Felis catus Desmin (DES)

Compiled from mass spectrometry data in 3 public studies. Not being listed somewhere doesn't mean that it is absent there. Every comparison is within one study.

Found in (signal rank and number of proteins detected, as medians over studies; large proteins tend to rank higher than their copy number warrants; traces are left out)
- skeletal muscle	#14 of 2100 (1 study)
- heart	#11 of 530 (1 study)
- connective tissue	#240 of 1800 (1 study)
- renal medulla	#700 of 2400 (1 study)
- renal cortex	#1100 of 2600 (1 study)